**Protein content of single E4.5 mouse blastocysts [1-221 of 4435]**

Individual mouse embryos at embryonic day 4.5, the late blastocyst stage just before implantation, were lysed whole and measured one by one. At this stage the embryo consists of an outer trophectoderm, which later forms the placenta, and an inner cell mass made up of epiblast and primitive endoderm.

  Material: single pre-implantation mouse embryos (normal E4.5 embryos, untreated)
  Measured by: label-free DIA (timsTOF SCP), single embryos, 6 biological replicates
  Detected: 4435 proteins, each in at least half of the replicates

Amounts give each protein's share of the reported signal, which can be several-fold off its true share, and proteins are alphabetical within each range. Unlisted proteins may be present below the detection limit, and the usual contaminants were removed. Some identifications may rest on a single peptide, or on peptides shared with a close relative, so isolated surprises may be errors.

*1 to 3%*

  Actb/Actg1
  H2ac20/Hist2h2aa1
  Ldhb
  Ppia

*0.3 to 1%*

  Atp5f1a
  Atp5f1b
  Calm1/Calm2/Calm3
  Ckb
  Eef1a1
  Eef1d
  Eef2
  Eif4a1
  Fabp3
  Gapdh
  H2bc7/H2bc9/H2bc4/…
  Hnrnpa1
  Hnrnpa2b1
  Hnrnpa3
  Hnrnpu
  Hsp90aa1
  Hsp90ab1
  Hspa8
  Hspa9
  Hspe1
  Krt18
  Krt8
  Myl12b
  Myl6
  Ncl
  Npm1
  Npm2
  Padi6
  Pfn1
  Prdx1
  Rack1
  Rpsa
  Srsf3
  Tpm3
  Tuba1b/Tuba1a/Tuba1c
  Tuba3a
  Tuba4a
  Tubb4b
  Tubb5
  Uchl1
  Ywhaz

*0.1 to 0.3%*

  Aars1
  Actn4
  Actr3
  Afg2a
  Ak2
  Akr1b1
  Akr1b8
  Aldoa
  Anxa2
  Arhgdia
  Ass1
  Atp5f1d
  Atp5pb
  Atp5po
  Cap1
  Capg
  Capza1
  Cct2
  Cct8
  Cfl1
  Ckm
  Cndp2
  Cox4i1
  Cox6c
  Csrp1
  Cstb
  Cttn
  Dab2
  Ddx17
  Ddx39b
  Dstn
  Eef1b
  Eef1g
  Efhd2
  Eif5a
  Eno1
  Erp29
  Etfb
  Fkbp4
  Flnb
  Gdi2
  Gnai2
  Got1
  Gsta4
  Gsto1
  H1-5
  H3-5/H3c1/H3c2/…
  Hmgb2
  Hnrnpf
  Hnrnph1
  Hnrnpk
  Hnrnpl
  Hsp90b1
  Hspa5
  Hspd1
  Idh3a
  Impdh2
  Lap3
  Lasp1
  Lgals1
  Lmna
  Lmnb1
  Map3k19
  Mdh1
  Mdh2
  Mocs3
  Msn
  Mtco2
  Myh9
  Nasp
  Ndrg1
  Nherf1
  Nme1
  Nmes1
  Nutf2
  Pa2g4
  Pcbp1
  Pcna
  Pdia3
  Phb1
  Phgdh
  Pkm
  Prdx2
  Prdx3
  Prdx4
  Prdx5
  Psmb6
  Ptbp1
  Rab11b/Rab11a
  Rab14
  Rab1b
  Ran
  Rpl11
  Rpl12
  Rpl13
  Rpl22
  Rpl23a
  Rpl31
  Rplp0
  Rplp1
  Rplp2
  Rps10
  Rps12
  Rps14
  Rps27a
  Rps28
  Rps29
  Rps4x
  Set
  Sfpq
  Slc3a2
  Snrpg
  Sod1
  Srm
  Srsf2
  Srsf6
  Srsf7
  Tagln2
  Tkt
  Tpi1
  Trim28
  Tubb2a
  Uba1
  Vasp
  Vcp
  Ywhag

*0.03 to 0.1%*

  Acadm
  Acat1
  Actr2
  Adss2
  Alpg
  Arpc5
  Atp1a1
  Atp5me
  Bax
  Bhmt
  Cdc42
  Ckmt1
  Cmpk1
  Cs
  Ddx3x
  Dppa5a
  Echdc2
  Eif6
  Etfa
  Ezhip
  Fau
  Fus
  Galk1
  Gars1
  H1-2
  H2az1/H2az2
  H4c1
  Hint2
  Hnrnpd
  Hnrnpm
  Igf2bp2
  Khsrp
  Kpnb1
  Lrrc59
  Mtatp8
  Nars1
  Ppa1
  Psma4
  Rab7a
  Rbm3
  Rpl23
  Sfn
  Slc2a3
  Srsf1
  Sumo2
  Tmprss13
  Tpm1
  U2af1
  Vdac2
  Ybx1

Besides cytoskeletal, glycolytic and chaperone proteins, the top of the list holds the oocyte-derived proteins nucleoplasmin-2 (Npm2) and Padi6, which are inherited maternally and persist through the early cleavage stages. Keratins 8 and 18 reflect the epithelial trophectoderm, and the heart-type fatty acid-binding protein Fabp3 and Ldhb rank high as well.